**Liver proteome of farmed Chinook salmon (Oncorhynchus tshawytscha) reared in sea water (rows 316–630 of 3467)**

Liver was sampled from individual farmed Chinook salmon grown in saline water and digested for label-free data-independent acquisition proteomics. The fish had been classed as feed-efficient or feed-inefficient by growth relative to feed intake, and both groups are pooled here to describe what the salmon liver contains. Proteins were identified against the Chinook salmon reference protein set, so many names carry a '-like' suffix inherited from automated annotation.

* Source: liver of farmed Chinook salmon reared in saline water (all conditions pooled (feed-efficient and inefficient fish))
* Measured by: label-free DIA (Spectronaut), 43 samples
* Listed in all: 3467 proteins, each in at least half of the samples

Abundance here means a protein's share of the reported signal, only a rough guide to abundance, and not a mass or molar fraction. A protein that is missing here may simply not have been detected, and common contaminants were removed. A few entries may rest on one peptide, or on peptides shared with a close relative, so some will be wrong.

XP_024266353.1 (amine oxidase [flavin-containing]): 0.053%; XP_024288862.1 (putative all-trans-retinol 13,14-reductase): 0.053%; XP_024232634.1 (glycogen [starch] synthase, liver isoform X2): 0.053%; XP_024281852.1 (kynureninase-like isoform X1): 0.053%; XP_024285819.1 (phosphoglycerate mutase 1-like): 0.052%; XP_024273534.1 (voltage-dependent anion-selective channel protein 2-like isoform X3): 0.052%; XP_024244464.1 (collagen alpha-3(VI) chain-like isoform X1): 0.052%; XP_024270716.1 (triosephosphate isomerase B-like): 0.052%; XP_024238306.1 (stress-70 protein, mitochondrial): 0.052%; XP_024244698.1 (UDP-glucuronosyltransferase 1-1): 0.051%; XP_024266194.1 (myosin-11-like, partial): 0.051%; XP_024277771.1 (60S ribosomal protein L5-like): 0.051%; XP_024286083.1 (proteasome subunit alpha type-6-like isoform X1): 0.051%; XP_024228758.1 (nicotinamide phosphoribosyltransferase): 0.05%; XP_024238150.1 (dolichyl-diphosphooligosaccharide--protein glycosyltransferase subunit 2-like isoform X1): 0.05%; XP_024236965.1 (60S ribosomal protein L28-like): 0.05%; XP_024301186.1 (galectin-4-like): 0.05%; XP_024247779.1 (profilin-2-like isoform X1): 0.05%; XP_024287811.1 (histone H2A): 0.05%; XP_024252145.1 (aspartate aminotransferase, cytoplasmic-like): 0.05%; XP_024270402.1 (CAD protein-like isoform X5): 0.049%; XP_024268358.1 (60S ribosomal protein L10a): 0.049%; XP_024289029.1 (myosin-10-like): 0.049%; XP_024230807.1 (60S ribosomal protein L32-like): 0.049%; XP_024254336.1 (uncharacterized protein LOC112231798): 0.049%; XP_024250220.1 (peptidyl-prolyl cis-trans isomerase FKBP2-like): 0.049%; XP_024247591.1 (calreticulin-like): 0.049%; XP_024250752.1 (hypoxia up-regulated protein 1-like): 0.048%; XP_024232041.1 (heterogeneous nuclear ribonucleoprotein A1-like isoform X1): 0.048%.
XP_024239064.1 (neutral alpha-glucosidase AB-like isoform X1): 0.048%; XP_024264779.1 (collagen alpha-1(VI) chain-like): 0.048%; XP_024268994.1 (carbonic anhydrase 1-like): 0.048%; XP_024263358.1 (cytochrome P450 3A27-like): 0.048%; XP_024229127.1 (peroxisomal acyl-coenzyme A oxidase 3 isoform X1): 0.047%; XP_024283273.1 (glycine--tRNA ligase): 0.047%; XP_024241735.1 (electron transfer flavoprotein subunit beta-like isoform X1): 0.047%; XP_024300688.1 (40S ribosomal protein S3): 0.047%; XP_024262250.1 (60S ribosomal protein L9): 0.047%; XP_024285330.1 (glutathione S-transferase P-like): 0.047%; XP_024297773.1 (60S ribosomal protein L35a): 0.047%; XP_024252291.1 (elongation factor 2-like isoform X1): 0.046%; XP_024244715.1 (retinol dehydrogenase 7-like): 0.046%; XP_024274776.1 (vitamin D(3) 25-hydroxylase-like): 0.046%; XP_024299462.1 (regucalcin isoform X1): 0.045%; XP_024270258.1 (keratin, type I cytoskeletal 18-like): 0.045%; XP_024270164.1 (cytochrome P450 4B1-like): 0.045%; XP_024277530.1 (dimethylaniline monooxygenase): 0.045%; XP_024292571.1 (GTP cyclohydrolase 1): 0.045%; XP_024291121.1 (coatomer subunit beta'-like): 0.044%; XP_024296923.1 (60S ribosomal protein L14-like): 0.044%; XP_024269015.1 (40S ribosomal protein S20): 0.044%; XP_024260939.1 (long-chain-fatty-acid--CoA ligase 4-like): 0.044%; XP_024235797.1 (glucose-6-phosphate isomerase-like): 0.044%; XP_024252453.1 (cytochrome P450 2F2-like): 0.044%; XP_024255350.1 (2-oxoisovalerate dehydrogenase subunit beta, mitochondrial-like): 0.044%, seen in 39 of 43; XP_024285882.1 (dihydrolipoyllysine-residue succinyltransferase component of 2-oxoglutarate dehydrogenase complex, mitochondrial-like isoform X1): 0.044%; XP_024297239.1 (cytosolic non-specific dipeptidase-like isoform X2): 0.043%; XP_024233215.1 (aldose reductase-like): 0.043%.
XP_024281439.1 (obg-like ATPase 1): 0.043%; XP_024237292.1 (hydroxymethylglutaryl-CoA synthase, cytoplasmic-like isoform X4): 0.043%; XP_024237130.1 (ATP synthase subunit e, mitochondrial): 0.042%; XP_024241942.1 (NADP-dependent malic enzyme-like): 0.042%; XP_024286596.1 (phenazine biosynthesis-like domain-containing protein): 0.042%; XP_024253153.1 (succinyl-CoA:3-ketoacid coenzyme A transferase 1, mitochondrial-like): 0.042%; XP_024268113.1 (40S ribosomal protein S28): 0.042%; XP_024229868.1 (serine/arginine-rich splicing factor 3-like): 0.042%; XP_024237059.1 (acyl-CoA dehydrogenase family member 9, mitochondrial): 0.041%; XP_024271433.1 (2-amino-3-ketobutyrate coenzyme A ligase, mitochondrial): 0.041%; XP_024261310.1 (eukaryotic translation initiation factor 5A-1-like): 0.041%; XP_024245827.1 (glutathione S-transferase kappa 1-like isoform X1): 0.041%; XP_024280947.1 (annexin A11-like): 0.041%; XP_024229995.1 (proteasome activator complex subunit 1-like): 0.041%; XP_024233348.1 (actin-related protein 2/3 complex subunit 4): 0.041%; XP_024252942.1 (ras-related protein rab7-like): 0.041%; XP_024264573.1 (lambda-crystallin homolog): 0.041%; XP_024267317.1 (complement C4-like): 0.041%; XP_024270764.1 (prostaglandin reductase 3-like): 0.041%; XP_024275987.1 (moesin-like isoform X1): 0.041%; XP_024294798.1 (beta-ureidopropionase isoform X2): 0.041%; XP_024271313.1 (signal peptidase complex catalytic subunit SEC11A-like): 0.04%; XP_024256718.1 (dolichyl-diphosphooligosaccharide--protein glycosyltransferase subunit STT3A): 0.04%; XP_024234844.1 (15-hydroxyprostaglandin dehydrogenase): 0.04%; XP_024244726.1 (D-3-phosphoglycerate dehydrogenase-like): 0.04%; XP_024229966.1 (60S ribosomal protein L7-like): 0.04%; XP_024291813.1 (coatomer subunit alpha): 0.04%; XP_024245641.1 (ubiquitin-like modifier-activating enzyme 1): 0.039%; XP_024268452.1 (inter-alpha-trypsin inhibitor heavy chain H3-like isoform X2): 0.039%.
XP_024299755.1 (glycerol-3-phosphate dehydrogenase): 0.039%; XP_024294301.1 (ras GTPase-activating-like protein IQGAP1): 0.039%; XP_024264152.1 (proteasome subunit alpha type-2): 0.039%; XP_024268847.1 (40S ribosomal protein S17): 0.039%; XP_024272167.1 (isocitrate dehydrogenase): 0.039%; XP_024243282.1 (vesicle-fusing ATPase): 0.039%; XP_024295845.1 (up-regulated during skeletal muscle growth protein 5-like): 0.039%; XP_024264674.1 (serine hydroxymethyltransferase, cytosolic-like, partial): 0.039%; XP_024242627.1 (peroxisomal 2,4-dienoyl-CoA reductase isoform X1): 0.039%; XP_024287148.1 (apoptosis-inducing factor 1, mitochondrial isoform X1): 0.039%; XP_024299487.1 (ribosome-binding protein 1 isoform X2): 0.038%; XP_024244598.1 (aspartate--tRNA ligase, cytoplasmic-like): 0.038%; XP_024236618.1 (histone H1.0-B-like): 0.038%; XP_024231018.1 (choline dehydrogenase, mitochondrial): 0.038%; XP_024235252.1 (electron transfer flavoprotein subunit alpha, mitochondrial): 0.038%; XP_024233232.1 (complement factor H-like): 0.037%; XP_024234342.1 (F-actin-capping protein subunit beta isoform X2): 0.037%; XP_024296290.1 (very-long-chain 3-oxoacyl-CoA reductase-B-like): 0.037%; XP_024297681.1 (40S ribosomal protein S5): 0.037%; XP_024239984.1 (citrate synthase, mitochondrial-like): 0.037%; XP_024269464.1 (protein disulfide-isomerase-like): 0.037%; XP_024273541.1 (tricarboxylate transport protein, mitochondrial-like): 0.037%; XP_024274104.1 (complement C5): 0.037%; XP_024243077.1 (proteasome subunit beta type-1-B): 0.036%; XP_024291030.1 (gelsolin-like): 0.036%; XP_024244570.1 (lanosterol synthase): 0.036%; XP_024259816.1 (dehydrogenase/reductase SDR family member 4-like isoform X2): 0.036%; XP_024290020.1 (collagen alpha-1(I) chain-like): 0.036%; XP_024266693.1 (hydroxyacylglutathione hydrolase, mitochondrial-like, partial): 0.036%.
XP_024243621.1 (sarcosine dehydrogenase, mitochondrial-like): 0.036%; XP_024259229.1 (cytochrome P450 2K1-like): 0.036%; XP_024279865.1 (pterin-4-alpha-carbinolamine dehydratase-like): 0.035%; XP_024267272.1 (serum paraoxonase/arylesterase 2-like): 0.035%; XP_024290031.1 (serine hydroxymethyltransferase 4-like): 0.035%; XP_024271869.1 (40S ribosomal protein S26-like): 0.034%; XP_024263315.1 (triokinase/FMN cyclase): 0.034%; XP_024262072.1 (filamin-A-like): 0.034%; XP_024229793.1 (proteasome subunit alpha type-1-like): 0.034%; XP_024285528.1 (60S ribosomal protein L13a-like): 0.034%; XP_024259747.1 (farnesyl pyrophosphate synthase): 0.034%; XP_024244157.1 (voltage-dependent anion-selective channel protein 2): 0.034%; XP_024264939.1 (ATP synthase subunit O, mitochondrial-like): 0.034%; XP_024269944.1 (cytochrome c): 0.034%; XP_024276418.1 (eukaryotic translation initiation factor 2 subunit 1): 0.034%; XP_024283934.1 (filamin-B): 0.034%; XP_024235121.1 (alanine--tRNA ligase, cytoplasmic-like): 0.034%; XP_024281279.1 (adipocyte plasma membrane-associated protein): 0.033%; XP_024251519.1 (T-complex protein 1 subunit gamma-like): 0.033%; XP_024234094.1 (T-complex protein 1 subunit alpha): 0.033%; XP_024230091.1 (enolase-like isoform X1): 0.033%; XP_024229004.1 (heterogeneous nuclear ribonucleoprotein K-like isoform X7): 0.033%; XP_024278480.1 (40S ribosomal protein S29): 0.033%; XP_024238519.1 (alpha-aminoadipic semialdehyde synthase, mitochondrial-like): 0.033%; XP_024230975.1 (glycerol-3-phosphate dehydrogenase): 0.033%; XP_024264188.1 (propionyl-CoA carboxylase beta chain, mitochondrial isoform X1): 0.033%; XP_024238627.1 (ADP/ATP translocase 2-like): 0.033%; XP_024237405.1 (60S ribosomal protein L35): 0.033%; XP_024237429.1 (D-dopachrome decarboxylase-A-like): 0.033%.
XP_024236089.1 (uncharacterized protein LOC112219107): 0.033%; XP_024234814.1 (delta-1-pyrroline-5-carboxylate dehydrogenase, mitochondrial): 0.033%; XP_024269548.1 (puromycin-sensitive aminopeptidase-like isoform X1): 0.033%; XP_024245235.1 (hydroxyacid oxidase 2-like isoform X2): 0.033%; XP_024296825.1 (fatty acid-binding protein, heart-like): 0.033%; XP_024248402.1 (xylulose kinase isoform X1): 0.032%; XP_024266045.1 (uncharacterized protein LOC112242340, partial): 0.032%; XP_024269203.1 (allantoicase-like): 0.032%; XP_024275439.1 (apolipoprotein B-100-like): 0.032%; XP_024259230.1 (actin-related protein 3-like): 0.032%; XP_024242372.1 (ADP-ribosylation factor 1-like): 0.032%; XP_024291192.1 (acyl-coenzyme A thioesterase 11-like): 0.032%; XP_024260568.1 (transmembrane emp24 domain-containing protein 10-like): 0.032%; XP_024260962.1 (60S ribosomal protein L30): 0.032%; XP_024237457.1 (UDP-N-acetylhexosamine pyrophosphorylase-like protein 1): 0.032%; XP_024260284.1 (profilin-2-like isoform X1): 0.032%; XP_024277050.1 (ras-related protein Rab-11B): 0.032%; XP_024282779.1 (succinate--CoA ligase): 0.032%; XP_024250433.1 (pyruvate dehydrogenase E1 component subunit alpha, mitochondrial-like isoform X1): 0.032%; XP_024236190.1 (succinate--CoA ligase): 0.032%; XP_024284484.1 (transmembrane emp24 domain-containing protein 9-like): 0.032%; XP_024272766.1 (calreticulin-like): 0.032%; XP_024249062.1 (matrin-3-like): 0.032%; XP_024262685.1 (very long-chain acyl-CoA synthetase-like): 0.032%; XP_024234898.1 (L-fucose kinase isoform X1): 0.032%; XP_024274629.1 (lysine--tRNA ligase-like isoform X2): 0.032%; XP_024298644.1 (transcriptional adapter 2-alpha-like): 0.032%; XP_024243693.1 (aconitate hydratase, mitochondrial-like): 0.031%; XP_024238440.1 (fructose-bisphosphate aldolase B-like isoform X2): 0.031%.
XP_024288936.1 (ras-related protein Rab-5C-like): 0.031%; XP_024295725.1 (cytochrome b-c1 complex subunit Rieske, mitochondrial-like): 0.031%; XP_024241871.1 (prostaglandin reductase 3-like isoform X1): 0.031%; XP_024292727.1 (trifunctional enzyme subunit alpha, mitochondrial-like): 0.031%; XP_024259443.1 (thymidine phosphorylase): 0.031%; XP_024263616.1 (acyl-coenzyme A thioesterase 8): 0.031%; XP_024274412.1 (7-dehydrocholesterol reductase-like isoform X2): 0.031%; XP_024255636.1 (aspartyl/asparaginyl beta-hydroxylase-like isoform X1): 0.03%; XP_024259963.1 (RPE-retinal G protein-coupled receptor-like): 0.03%; XP_024258279.1 (microsomal triglyceride transfer protein-like): 0.03%; XP_024253392.1 (vitamin K-dependent gamma-carboxylase isoform X1): 0.03%; XP_024280020.1 (eukaryotic translation initiation factor 3 subunit A-like isoform X1): 0.03%; XP_024289178.1 (hsc70-interacting protein-like): 0.03%; XP_024230960.1 (nascent polypeptide-associated complex subunit alpha, muscle-specific form isoform X1): 0.03%; XP_024259732.1 (sarcosine dehydrogenase, mitochondrial-like): 0.03%; XP_024289948.1 (asparagine--tRNA ligase, cytoplasmic-like): 0.03%; XP_024232208.1 (40S ribosomal protein S21): 0.03%; XP_024281349.1 (sodium/potassium-transporting ATPase subunit alpha-1): 0.03%; XP_024269508.1 (proteasome subunit beta type-3-like): 0.03%; XP_024291808.1 (serum amyloid P-component-like): 0.03%; XP_024272722.1 (coatomer subunit gamma-2-like): 0.03%; XP_024286592.1 (lysosome membrane protein 2-like): 0.03%; XP_024234005.1 (AMP deaminase 2-like): 0.03%; XP_024234409.1 (succinate dehydrogenase [ubiquinone] iron-sulfur subunit, mitochondrial-like): 0.03%; XP_024274762.1 (aspartate aminotransferase, mitochondrial-like): 0.029%; XP_024263509.1 (hydroxyacyl-coenzyme A dehydrogenase, mitochondrial-like): 0.029%; XP_024287613.1 (membrane-associated progesterone receptor component 1-like): 0.029%; XP_024277013.1 (40S ribosomal protein S27-like isoform X2): 0.029%; XP_024261590.1 (collagen alpha-2(VI) chain-like, partial): 0.029%.
XP_024298410.1 (alpha-2-macroglobulin-like isoform X1): 0.029%; XP_024263199.1 (collagen alpha-2(VI) chain-like, partial): 0.029%; XP_024269529.1 (nicotinate-nucleotide pyrophosphorylase [carboxylating]-like isoform X1): 0.029%; XP_024252934.1 (beta-centractin-like): 0.029%; XP_024262499.1 (60 kDa heat shock protein, mitochondrial): 0.029%; XP_024255918.1 (26S proteasome regulatory subunit 8-like): 0.029%; XP_024281324.1 (collagen alpha-1(XVIII) chain-like isoform X1): 0.029%; XP_024233593.1 (peptidyl-prolyl cis-trans isomerase FKBP11-like): 0.029%; XP_024265265.1 (putative leucine-rich repeat-containing protein DDB_G0290503): 0.029%; XP_024257341.1 (WD repeat-containing protein 1-like): 0.029%; XP_024231561.1 (cathepsin Z-like): 0.028%; XP_024232502.1 (fatty aldehyde dehydrogenase-like): 0.028%; XP_024230410.1 (dihydropyrimidine dehydrogenase): 0.028%; XP_024233505.1 (heat shock protein HSP 90-beta isoform X2): 0.028%; XP_024292928.1 (alcohol dehydrogenase 1-like): 0.028%; XP_024240516.1 (transketolase-like isoform X1): 0.028%; XP_024280366.1 (adipocyte plasma membrane-associated protein): 0.028%; XP_024278796.1 (lipoamide acyltransferase component of branched-chain alpha-keto acid dehydrogenase complex, mitochondrial-like): 0.028%; XP_024273510.1 (ras GTPase-activating-like protein IQGAP1): 0.028%; XP_024256266.1 (acetyl-coenzyme A synthetase, cytoplasmic-like isoform X1): 0.028%; XP_024260780.1 (1-acyl-sn-glycerol-3-phosphate acyltransferase delta-like isoform X2): 0.027%; XP_024264042.1 (T-complex protein 1 subunit beta-like): 0.027%; XP_024228621.1 (myosin regulatory light polypeptide 9): 0.027%; XP_024240757.1 (glutamine--tRNA ligase): 0.027%; XP_024283915.1 (mannose-1-phosphate guanyltransferase beta): 0.027%; XP_024260242.1 (S-adenosylmethionine synthase): 0.027%; XP_024235935.1 (histidine ammonia-lyase-like): 0.027%; XP_024239698.1 (annexin A2): 0.026%; XP_024260208.1 (3-ketoacyl-CoA thiolase, peroxisomal): 0.026%.
XP_024276951.1 (cystathionine gamma-lyase-like isoform X2): 0.026%; XP_024295289.1 (phosphoglycerate mutase 1-like): 0.026%; XP_024236991.1 (protein ERGIC-53-like isoform X2): 0.026%; XP_024274891.1 (ferritin, heavy subunit): 0.026%; XP_024298070.1 (apolipoprotein A-I-1): 0.026%; XP_024244208.1 (actin, aortic smooth muscle-like): 0.026%; XP_024295073.1 (annexin A1-like): 0.026%; XP_024294424.1 (S-adenosylmethionine synthase isoform X1): 0.026%; XP_024240074.1 (peptidyl-prolyl cis-trans isomerase FKBP1A-like): 0.026%; XP_024239152.1 (sterol-4-alpha-carboxylate 3-dehydrogenase, decarboxylating-like): 0.026%; XP_024262156.1 (putative L-aspartate dehydrogenase): 0.026%; XP_024258263.1 (long-chain-fatty-acid--CoA ligase 1-like isoform X2): 0.026%; XP_024264707.1 (26S proteasome regulatory subunit 7): 0.026%; XP_024260032.1 (pyruvate kinase PKM-like isoform X1): 0.026%; XP_024248185.1 (ATP-binding cassette sub-family D member 3-like): 0.026%; XP_024272987.1 (tubulin beta-1 chain): 0.026%; XP_024300007.1 (NADH dehydrogenase [ubiquinone] flavoprotein 1, mitochondrial-like isoform X1): 0.026%; XP_024298210.1 (alpha-actinin-4-like isoform X1): 0.026%; XP_024239390.1 (3-hydroxyacyl-CoA dehydrogenase type-2): 0.026%; XP_024294386.1 (D-amino-acid oxidase isoform X1): 0.026%; XP_024287962.1 (GTP-binding protein SAR1b): 0.026%; XP_024275394.1 (complement C1q-like protein 2): 0.025%; XP_024262956.1 (1,4-alpha-glucan-branching enzyme-like, partial): 0.025%; XP_024269806.1 (rRNA 2'-O-methyltransferase fibrillarin-like): 0.025%; XP_024272479.1 (medium-chain specific acyl-CoA dehydrogenase, mitochondrial-like): 0.025%; XP_024251805.1 (elongation factor 1-alpha-like): 0.025%; XP_024296029.1 (myosin-11-like isoform X1): 0.025%; XP_024228807.1 (aldose reductase-like): 0.025%; XP_024275650.1 (E3 UFM1-protein ligase 1-like): 0.025%.
XP_024278611.1 (26S proteasome non-ATPase regulatory subunit 1): 0.025%; XP_024260471.1 (retinol dehydrogenase 12-like): 0.025%; XP_024273511.1 (enoyl-CoA hydratase domain-containing protein 2, mitochondrial-like isoform X1): 0.025%; XP_024298656.1 (serine/arginine-rich splicing factor 1B): 0.025%; XP_024261460.1 (ribose-5-phosphate isomerase): 0.025%; XP_024231234.1 (EF-hand domain-containing protein D2): 0.025%; XP_024265781.1 (NADH-ubiquinone oxidoreductase 75 kDa subunit, mitochondrial-like): 0.025%; XP_024234387.1 (aspartyl aminopeptidase-like): 0.024%; XP_024262233.1 (very-long-chain enoyl-CoA reductase-like): 0.024%; XP_024256499.1 (adenylate kinase 2, mitochondrial-like isoform X1): 0.024%; XP_024294352.1 (alcohol dehydrogenase): 0.024%; XP_024235913.1 (phosphate carrier protein, mitochondrial-like isoform X1): 0.024%; XP_024261173.1 (mitochondrial amidoxime-reducing component 1-like): 0.024%; XP_024272314.1 (asparagine--tRNA ligase, cytoplasmic-like): 0.024%; XP_024278811.1 (thimet oligopeptidase-like): 0.024%; XP_024253705.1 (dolichyl-diphosphooligosaccharide--protein glycosyltransferase subunit DAD1-like): 0.024%; XP_024290111.1 (40S ribosomal protein S4-like): 0.024%; XP_024278173.1 (sulfide:quinone oxidoreductase, mitochondrial-like isoform X1): 0.024%; XP_024236304.1 (hamartin-like): 0.024%; XP_024254847.1 (mitochondrial carrier homolog 2-like): 0.024%; XP_024296084.1 (diphosphomevalonate decarboxylase-like): 0.024%; XP_024274483.1 (vacuolar protein sorting-associated protein 35-like isoform X1): 0.023%; XP_024288907.1 (60S ribosomal protein L19-like): 0.023%; XP_024294903.1 (long-chain-fatty-acid--CoA ligase ACSBG2-like isoform X1): 0.023%; XP_024248606.1 (proteasome activator complex subunit 2-like): 0.023%; XP_024291415.1 (carbonic anhydrase-like): 0.023%; XP_024230648.1 (myosin regulatory light polypeptide 9-like): 0.023%; XP_024261577.1 (staphylococcal nuclease domain-containing protein 1-like, partial): 0.023%; XP_024229721.1 (NADH dehydrogenase [ubiquinone] 1 alpha subcomplex subunit 12): 0.023%.
XP_024263406.1 (fibronectin-like): 0.023%; XP_024301181.1 (peroxisomal sarcosine oxidase isoform X1): 0.023%; XP_024242971.1 (delta-1-pyrroline-5-carboxylate synthase-like isoform X1): 0.023%; XP_024256799.1 (proteasome subunit alpha type-3-like): 0.023%; XP_024250436.1 (peroxiredoxin-4-like): 0.023%; XP_024301758.1 (NADH-cytochrome b5 reductase 3-like): 0.023%; XP_024281133.1 (protein YIPF3-like isoform X1): 0.023%; XP_024271461.1 (mitochondrial glutamate carrier 1-like): 0.023%; XP_024251784.1 (serine/arginine-rich splicing factor 2-like): 0.023%; XP_024264046.1 (collagen alpha-6(VI) chain-like): 0.023%; XP_024229015.1 (6-phosphofructo-2-kinase/fructose-2,6-bisphosphatase-like isoform X1): 0.023%; XP_024236366.1 (14-3-3 protein eta-like): 0.023%; XP_024282550.1 (dolichyl-diphosphooligosaccharide--protein glycosyltransferase subunit 2-like isoform X1): 0.023%; XP_024271051.1 (cytochrome P450 2K6-like): 0.023%; XP_024238348.1 (heterogeneous nuclear ribonucleoprotein A0-like): 0.023%; XP_024294280.1 (voltage-dependent anion-selective channel protein 2-like isoform X4): 0.023%; XP_024279182.1 (aldose reductase-like): 0.023%; XP_024274913.1 (threonine--tRNA ligase, cytoplasmic-like): 0.023%; XP_024243526.1 (APOBEC1 complementation factor isoform X1): 0.022%; XP_024262677.1 (isoleucine--tRNA ligase, cytoplasmic-like): 0.022%; XP_024237279.1 (talin-1-like): 0.022%; XP_024229053.1 (phosphatidylinositol-binding clathrin assembly protein-like isoform X3): 0.022%; XP_024233507.1 (proteasome subunit alpha type-6): 0.022%; XP_024255761.1 (UDP-glucuronosyltransferase 2B15-like): 0.022%; XP_024280855.1 (reticulon-3-B-like isoform X3): 0.022%.